Proteins of the wild-type mouse liver at 9 months [1-280 of 7845]

Liver tissue came from 9-month-old wild-type control mice and was analysed by label-free proteomics. These mice were the littermate controls for animals expressing a proofreading-deficient mitochondrial DNA polymerase (POLG D257A) throughout the body.

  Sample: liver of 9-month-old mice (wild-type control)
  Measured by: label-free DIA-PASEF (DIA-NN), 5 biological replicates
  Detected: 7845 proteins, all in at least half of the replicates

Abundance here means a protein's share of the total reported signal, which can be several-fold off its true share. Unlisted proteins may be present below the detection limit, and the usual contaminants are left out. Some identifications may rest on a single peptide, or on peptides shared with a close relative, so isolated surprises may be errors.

1. Cps1 Carbamoyl-phosphate synthase [ammonia], mitochondrial | 2.6%
2. Aldh1l1 Cytosolic 10-formyltetrahydrofolate dehydrogenase | 1%
3. Ass1 Argininosuccinate synthase | 0.97%
4. Fasn Fatty acid synthase | 0.87%
5. Bhmt Betaine--homocysteine S-methyltransferase 1 | 0.8%
6. Adh1 Alcohol dehydrogenase 1 | 0.74%
7. Aldob Fructose-bisphosphate aldolase B | 0.73%
8. Ca3 Carbonic anhydrase 3 | 0.69%
9. Aldh2 Aldehyde dehydrogenase, mitochondrial | 0.65%
10. Hmgcs2 Hydroxymethylglutaryl-CoA synthase, mitochondrial | 0.63%
11. Aldh1a1 Aldehyde dehydrogenase 1A1 | 0.61%
12. Ahcy Adenosylhomocysteinase | 0.61%
13. Uox Uricase | 0.56%
14. Pc Pyruvate carboxylase, mitochondrial | 0.54%
15. Gstm1 Glutathione S-transferase Mu 1 | 0.53%
16. Gsta3 Glutathione S-transferase A3 | 0.53%
17. P4hb Protein disulfide-isomerase | 0.52%
18. Cat Catalase | 0.51%
19. Arg1 Arginase-1 | 0.5%
20. Atp5f1a ATP synthase F(1) complex subunit alpha, mitochondrial | 0.5%
21. Alb Albumin | 0.48%
22. Gnmt Glycine N-methyltransferase | 0.48%
23. Gapdh Glyceraldehyde-3-phosphate dehydrogenase | 0.47%
24. Scp2 Sterol carrier protein 2 | 0.46%
25. Glud1 Glutamate dehydrogenase 1, mitochondrial | 0.44%
26. Eef1a1 Elongation factor 1-alpha 1 | 0.43%
27. Ces1d Carboxylesterase 1D | 0.43%
28. Asl Argininosuccinate lyase | 0.42%
29. Fbp1 Fructose-1,6-bisphosphatase 1 | 0.41%
30. Hbbt1 Beta-globin | 0.4%
31. Prdx6 Peroxiredoxin-6 | 0.4%
32. Hba-a1 Alpha globin 1 | 0.4%
33. Sardh Sarcosine dehydrogenase, mitochondrial | 0.39%
34. Hpd 4-hydroxyphenylpyruvate dioxygenase | 0.38%
35. Otc Ornithine transcarbamylase, mitochondrial | 0.37%
36. Atp5f1b ATP synthase F(1) complex catalytic subunit beta, mitochondrial | 0.36%
37. Fabp1 Fatty acid-binding protein, liver | 0.36%
38. Acaa2 3-ketoacyl-CoA thiolase, mitochondrial | 0.35%
39. H2az1/H2az2 Histone H2A.Z | 0.34%
40. Selenbp1 Methanethiol oxidase | 0.33%
41. Rgn Regucalcin | 0.32%
42. Fah Fumarylacetoacetase | 0.32%
43. Hspa8 Heat shock cognate 71 kDa protein | 0.32%
44. Acox1 Peroxisomal acyl-coenzyme A oxidase 1 | 0.31%
45. Prdx1 Peroxiredoxin-1 | 0.31%
46. Pygl Glycogen phosphorylase, liver form | 0.3%
47. Hspa5 Endoplasmic reticulum chaperone BiP | 0.3%
48. Krt18 Keratin, type I cytoskeletal 18 | 0.3%
49. Got2 Aspartate aminotransferase, mitochondrial | 0.29%
50. Me1 NADP-dependent malic enzyme | 0.29%
51. Acsl1 Long-chain-fatty-acid--CoA ligase 1 | 0.29%
52. Pah Phenylalanine-4-hydroxylase | 0.29%
53. Hsp90ab1 Heat shock protein HSP 90-beta | 0.29%
54. Aldh6a1 Methylmalonate-semialdehyde/malonate-semialdehyde dehydrogenase [acylating], mitochondrial | 0.28%
55. Akr1c6 Estradiol 17 beta-dehydrogenase 5 | 0.28%
56. Actn4 Alpha-actinin-4 | 0.27%
57. Ces3a Carboxylesterase 3A | 0.27%
58. Krt8 Keratin, type II cytoskeletal 8 | 0.26%
59. Fmo5 Flavin-containing monooxygenase 5 | 0.26%
60. Mdh1 Malate dehydrogenase, cytoplasmic | 0.26%
61. Eno1 Alpha-enolase | 0.26%
62. Dmgdh Dimethylglycine dehydrogenase, mitochondrial | 0.25%
63. Pdia3 Protein disulfide-isomerase A3 | 0.25%
64. Actg1 Actin, cytoplasmic 2 | 0.25%
65. Ephx2 Bifunctional epoxide hydrolase 2 | 0.25%
66. Hsp90b1 Endoplasmin | 0.25%
67. Eef2 Elongation factor 2 | 0.25%
68. Gstp1 Glutathione S-transferase P 1 | 0.25%
69. Tkfc Triokinase/FMN cyclase | 0.25%
70. Cyp2d26 Cytochrome P450 2D26 | 0.25%
71. Hspd1 60 kDa heat shock protein, mitochondrial | 0.24%
72. Tf Serotransferrin | 0.23%
73. Cyp2f2 Cytochrome P450 2F2 | 0.23%
74. Acly ATP-citrate synthase | 0.23%
75. Ppia Peptidyl-prolyl cis-trans isomerase A | 0.23%
76. Sord Sorbitol dehydrogenase | 0.23%
77. Adk Adenosine kinase | 0.23%
78. Agl Glycogen debranching enzyme | 0.23%
79. Etfb Electron transfer flavoprotein subunit beta | 0.22%
80. Idh1 Isocitrate dehydrogenase [NADP] cytoplasmic | 0.22%
81. Gpx1 Glutathione peroxidase 1 | 0.22%
82. Ehhadh Peroxisomal bifunctional enzyme | 0.22%
83. Rdh7 Retinol dehydrogenase 7 | 0.21%
84. Uroc1 Urocanate hydratase | 0.21%
85. Slc25a13 Electrogenic aspartate/glutamate antiporter SLC25A13, mitochondrial | 0.21%
86. Rida 2-iminobutanoate/2-iminopropanoate deaminase | 0.21%
87. Apoa1 Apolipoprotein A-I | 0.21%
88. Cyp2e1 Cytochrome P450 2E1 | 0.21%
89. Haao 3-hydroxyanthranilate 3,4-dioxygenase | 0.2%
90. Ephx1 Epoxide hydrolase 1 | 0.2%
91. Pklr Pyruvate kinase PKLR | 0.2%
92. Hsd17b4 Peroxisomal multifunctional enzyme type 2 | 0.2%
93. Slc25a4 ADP/ATP translocase 1 | 0.2%
94. Mup14 Major urinary protein 12 | 0.2%
95. Hspa9 Stress-70 protein, mitochondrial | 0.2%
96. Cyb5a Cytochrome b5 | 0.2%
97. Pgm1 Phosphoglucomutase-1 | 0.19%
98. Cyb5r3 NADH-cytochrome b5 reductase 3 | 0.19%
99. Ldha L-lactate dehydrogenase A chain | 0.19%
100. Mat1a S-adenosylmethionine synthase isoform type-1 | 0.19%
101. Gpd1 Glycerol-3-phosphate dehydrogenase [NAD(+)], cytoplasmic | 0.19%
102. Hgd Homogentisate 1,2-dioxygenase | 0.19%
103. Ces1f Carboxylesterase 1F | 0.19%
104. Myh9 Myosin-9 | 0.19%
105. Tst Thiosulfate sulfurtransferase | 0.19%
106. Mdh2 Malate dehydrogenase, mitochondrial | 0.19%
107. Aco1 Cytoplasmic aconitate hydratase | 0.19%
108. Got1 Aspartate aminotransferase, cytoplasmic | 0.18%
109. Ugt1a1 UDP-glucuronosyltransferase 1A1 | 0.18%
110. Slc25a5 ADP/ATP translocase 2 | 0.18%
111. Cltc Clathrin heavy chain 1 | 0.18%
112. Acaa1a 3-ketoacyl-CoA thiolase A, peroxisomal | 0.18%
113. Tpi1 Triosephosphate isomerase | 0.18%
114. Bdh1 D-beta-hydroxybutyrate dehydrogenase, mitochondrial | 0.17%
115. Mttp Microsomal triglyceride transfer protein large subunit | 0.17%
116. Anxa6 Annexin A6 | 0.17%
117. Mthfd1 C-1-tetrahydrofolate synthase, cytoplasmic | 0.17%
118. Lap3 Cytosol aminopeptidase | 0.17%
119. Aox3 Aldehyde oxidase 3 | 0.17%
120. Aco2 Aconitate hydratase, mitochondrial | 0.17%
121. Aldh8a1 2-aminomuconic semialdehyde dehydrogenase | 0.17%
122. Hadhb Trifunctional enzyme subunit beta, mitochondrial | 0.17%
123. Aldh7a1 Alpha-aminoadipic semialdehyde dehydrogenase | 0.17%
124. Glul Glutamine synthetase | 0.17%
125. H4c1 Histone H4 | 0.17%
126. Tubb4b Tubulin beta-4B chain | 0.16%
127. Glo1 Lactoylglutathione lyase | 0.16%
128. Ddt D-dopachrome decarboxylase | 0.16%
129. Ugp2 UTP--glucose-1-phosphate uridylyltransferase | 0.16%
130. Hadha Trifunctional enzyme subunit alpha, mitochondrial | 0.16%
131. Abcd3 ATP-binding cassette sub-family D member 3 | 0.16%
132. Nme1 Nucleoside diphosphate kinase A | 0.16%
133. Gstz1 Maleylacetoacetate isomerase | 0.15%
134. Csad Cysteine sulfinic acid decarboxylase | 0.15%
135. Pgrmc1 Membrane-associated progesterone receptor component 1 | 0.15%
136. Pgk1 Phosphoglycerate kinase 1 | 0.15%
137. Gbe1 1,4-alpha-glucan-branching enzyme | 0.15%
138. Mgst1 Microsomal glutathione S-transferase 1 | 0.15%
139. Hsd11b1 11-beta-hydroxysteroid dehydrogenase 1 | 0.15%
140. Calr Calreticulin | 0.15%
141. Tkt Transketolase | 0.15%
142. Aldh1a7 Aldehyde dehydrogenase, cytosolic 1 | 0.15%
143. Sdha Succinate dehydrogenase [ubiquinone] flavoprotein subunit, mitochondrial | 0.15%
144. Etfdh Electron transfer flavoprotein-ubiquinone oxidoreductase, mitochondrial | 0.15%
145. Etfa Electron transfer flavoprotein subunit alpha, mitochondrial | 0.15%
146. Akr1a1 Aldo-keto reductase family 1 member A1 | 0.14%
147. Snd1 Staphylococcal nuclease domain-containing protein 1 | 0.14%
148. Rps4x Small ribosomal subunit protein eS4 | 0.14%
149. Uqcrc1 Cytochrome b-c1 complex subunit 1, mitochondrial | 0.14%
150. Atp5pd ATP synthase peripheral stalk subunit d, mitochondrial | 0.14%
151. Oat Ornithine aminotransferase, mitochondrial | 0.14%
152. Pzp Pregnancy zone protein | 0.14%
153. Aldh4a1 Delta-1-pyrroline-5-carboxylate dehydrogenase, mitochondrial | 0.14%
154. Ftcd Formimidoyltransferase-cyclodeaminase | 0.14%
155. Cyp2c29 Cytochrome P450 2C29 | 0.13%
156. Acadvl Very long-chain specific acyl-CoA dehydrogenase, mitochondrial | 0.13%
157. Rps3 Small ribosomal subunit protein uS3 | 0.13%
158. Cpt2 Carnitine O-palmitoyltransferase 2, mitochondrial | 0.13%
159. Hal Histidine ammonia-lyase | 0.13%
160. Acadm Medium-chain specific acyl-CoA dehydrogenase, mitochondrial | 0.13%
161. Sec14l2 SEC14-like protein 2 | 0.13%
162. Inmt Indolethylamine N-methyltransferase | 0.13%
163. Pbld1 Phenazine biosynthesis-like domain-containing protein 1 | 0.13%
164. Ces2e Pyrethroid hydrolase Ces2e | 0.13%
165. Ugt2b1 UDP-glucuronosyltransferase | 0.13%
166. Vcp Transitional endoplasmic reticulum ATPase | 0.13%
167. Ugt2b17 UDP-glucuronosyltransferase 2B17 | 0.13%
168. Glyat Glycine N-acyltransferase | 0.13%
169. H2bc7/H2bc9/H2bc4/… Histone H2B type 1-F/J/L | 0.13%
170. Aadac Arylacetamide deacetylase | 0.13%
171. Slc27a2 Long-chain fatty acid transport protein 2 | 0.12%
172. Dbi Acyl-CoA-binding protein | 0.12%
173. Bphl Serine hydrolase BPHL | 0.12%
174. Acat1 Acetyl-CoA acetyltransferase, mitochondrial | 0.12%
175. Rps9 Small ribosomal subunit protein uS4 | 0.12%
176. C3 Complement C3 | 0.12%
177. Gstt1 Glutathione S-transferase theta-1 | 0.12%
178. Shmt1 Serine hydroxymethyltransferase, cytosolic | 0.12%
179. Rpn1 Dolichyl-diphosphooligosaccharide--protein glycosyltransferase subunit 1 | 0.11%
180. Cyp2d9 Cytochrome P450 2D9 | 0.11%
181. Ppa1 Inorganic pyrophosphatase | 0.11%
182. Ndrg2 Protein NDRG2 | 0.11%
183. Pipox Peroxisomal sarcosine oxidase | 0.11%
184. Cyp2a12 Cytochrome P450 2A12 | 0.11%
185. Pcbd1 Pterin-4-alpha-carbinolamine dehydratase | 0.11%
186. Cth Cystathionine gamma-lyase | 0.11%
187. Aldh3a2 Aldehyde dehydrogenase family 3 member A2 | 0.11%
188. Suclg2 Succinate--CoA ligase [GDP-forming] subunit beta, mitochondrial | 0.11%
189. Rps18 Small ribosomal subunit protein uS13 | 0.11%
190. Acads Short-chain specific acyl-CoA dehydrogenase, mitochondrial | 0.11%
191. Tuba4a Tubulin alpha-4A chain | 0.11%
192. Eci1 Enoyl-CoA delta isomerase 1, mitochondrial | 0.11%
193. Sod1 Superoxide dismutase [Cu-Zn] | 0.1%
194. Sptan1 Spectrin alpha chain, non-erythrocytic 1 | 0.1%
195. Apoe Apolipoprotein E | 0.1%
196. Abhd14b Putative protein-lysine deacylase ABHD14B | 0.1%
197. Hacl1 2-hydroxyacyl-CoA lyase 1 | 0.1%
198. Gulo L-gulonolactone oxidase | 0.1%
199. Hsp90aa1 Heat shock protein HSP 90-alpha | 0.1%
200. Cyp2c37 Cytochrome P450 2C37 | 0.1%
201. Phb1 Prohibitin 1 | 0.1%
202. Aldh1b1 Aldehyde dehydrogenase X, mitochondrial | 0.1%
203. Rps27a Ubiquitin-ribosomal protein eS31 fusion protein | 0.1%
204. Ak2 Adenylate kinase 2, mitochondrial | 0.1%
205. Eif4a1 Eukaryotic initiation factor 4A-I | 0.1%
206. Ugt2b36 UDP-glucuronosyltransferase | 0.1%
207. Vim Vimentin | 0.099%
208. Aass Alpha-aminoadipic semialdehyde synthase, mitochondrial | 0.099%
209. Acsf2 Medium-chain acyl-CoA ligase ACSF2, mitochondrial | 0.099%
210. Ugt2a3 UDP-glucuronosyltransferase 2A3 | 0.098%
211. Acadl Long-chain specific acyl-CoA dehydrogenase, mitochondrial | 0.098%
212. Canx Calnexin | 0.097%
213. Acad11 Acyl-CoA dehydrogenase family member 11 | 0.097%
214. Aldh9a1 4-trimethylaminobutyraldehyde dehydrogenase | 0.097%
215. Ftl1 Ferritin light chain 1 | 0.095%
216. Ak3 GTP:AMP phosphotransferase AK3, mitochondrial | 0.095%
217. Sdhb Succinate dehydrogenase [ubiquinone] iron-sulfur subunit, mitochondrial | 0.094%
218. Decr1 2,4-dienoyl-CoA reductase [(3E)-enoyl-CoA-producing], mitochondrial | 0.094%
219. Gdi2 Rab GDP dissociation inhibitor beta | 0.094%
220. Acaca Acetyl-CoA carboxylase 1 | 0.093%
221. Ndufs1 NADH-ubiquinone oxidoreductase 75 kDa subunit, mitochondrial | 0.092%
222. Acsl5 Long-chain-fatty-acid--CoA ligase 5 | 0.091%
223. Urah 5-hydroxyisourate hydrolase | 0.091%
224. Rack1 Small ribosomal subunit protein RACK1 | 0.091%
225. Sult1a1 Sulfotransferase 1A1 | 0.09%
226. Cox5a Cytochrome c oxidase subunit 5A, mitochondrial | 0.09%
227. Cox4i1 Cytochrome c oxidase subunit 4 isoform 1, mitochondrial | 0.09%
228. Ugt1a6b UDP-glucuronosyltransferase | 0.09%
229. Atp5f1c ATP synthase F(1) complex subunit gamma, mitochondrial | 0.09%
230. Ywhae 14-3-3 protein epsilon | 0.089%
231. Abat 4-aminobutyrate aminotransferase, mitochondrial | 0.089%
232. Cbr1 Carbonyl reductase [NADPH] 1 | 0.089%
233. Cyp2d10 Cytochrome P450 2D10 | 0.089%
234. Pcca Propionyl-CoA carboxylase alpha chain, mitochondrial | 0.089%
235. Iqgap2 Ras GTPase-activating-like protein IQGAP2 | 0.089%
236. Ugt2b34 UDP-glucuronosyltransferase | 0.089%
237. Ces2a Pyrethroid hydrolase Ces2a | 0.088%
238. Nudt7 Peroxisomal coenzyme A diphosphatase NUDT7 | 0.088%
239. Shmt2 Serine hydroxymethyltransferase, mitochondrial | 0.088%
240. Rrbp1 Ribosome-binding protein 1 | 0.088%
241. Acaa1b 3-ketoacyl-CoA thiolase B, peroxisomal | 0.087%
242. Por NADPH--cytochrome P450 reductase | 0.087%
243. Ogdh 2-oxoglutarate dehydrogenase complex component E1 | 0.087%
244. Aifm1 Apoptosis-inducing factor 1, mitochondrial | 0.086%
245. Prdx5 Peroxiredoxin-5, mitochondrial | 0.086%
246. Cs Citrate synthase, mitochondrial | 0.086%
247. Phb2 Prohibitin-2 | 0.085%
248. Maob Amine oxidase [flavin-containing] B | 0.085%
249. Suox Sulfite oxidase, mitochondrial | 0.085%
250. Serpina1d Alpha-1-antitrypsin 1-4 | 0.084%
251. Pdia4 Protein disulfide-isomerase A4 | 0.084%
252. Uqcrc2 Cytochrome b-c1 complex subunit 2, mitochondrial | 0.084%
253. Ces1 Liver carboxylesterase 1 | 0.084%
254. Atp1a1 Sodium/potassium-transporting ATPase subunit alpha-1 | 0.084%
255. Anxa5 Annexin A5 | 0.082%
256. Ndufa4 Cytochrome c oxidase subunit NDUFA4 | 0.082%
257. Slc27a5 Long-chain fatty acid transport protein 5 | 0.082%
258. Fn1 Fibronectin | 0.081%
259. Ganab Neutral alpha-glucosidase AB | 0.081%
260. Acat2 Acetyl-CoA acetyltransferase, cytosolic | 0.081%
261. Blvrb Flavin reductase (NADPH) | 0.081%
262. Hdlbp Vigilin | 0.081%
263. Hnrnpa2b1 Heterogeneous nuclear ribonucleoproteins A2/B1 | 0.08%
264. Nnt NAD(P) transhydrogenase, mitochondrial | 0.08%
265. Acsm1 Acyl-coenzyme A synthetase ACSM1, mitochondrial | 0.08%
266. Ugdh UDP-glucose 6-dehydrogenase | 0.078%
267. Comt Catechol O-methyltransferase | 0.077%
268. Fga Fibrinogen alpha chain | 0.077%
269. Idh2 Isocitrate dehydrogenase [NADP], mitochondrial | 0.077%
270. Cox6b1 Cytochrome c oxidase subunit 6B1 | 0.076%
271. Gpt Alanine aminotransferase 1 | 0.076%
272. Ppib Peptidyl-prolyl cis-trans isomerase B | 0.076%
273. Qdpr Dihydropteridine reductase | 0.076%
274. Uqcrfs1 Cytochrome b-c1 complex subunit Rieske, mitochondrial | 0.075%
275. Gclc Glutamate--cysteine ligase catalytic subunit | 0.075%
276. Pgam1 Phosphoglycerate mutase 1 | 0.075%
277. Acox2 Peroxisomal acyl-coenzyme A oxidase 2 | 0.075%
278. Actn1 Alpha-actinin-1 | 0.074%
279. Cyp3a11 Cytochrome P450 3A11 | 0.074%
280. Rps3a Small ribosomal subunit protein eS1 | 0.074%

Carbamoyl-phosphate synthase 1 leads the list, and other urea cycle enzymes such as argininosuccinate synthase, arginase-1, argininosuccinate lyase and ornithine transcarbamylase are also prominent. Enzymes of one-carbon and methionine metabolism (Aldh1l1, Bhmt, Ahcy, Gnmt) and of lipid and alcohol metabolism rank highly as well, consistent with hepatocyte function. Hemoglobin chains come from blood in this highly perfused organ.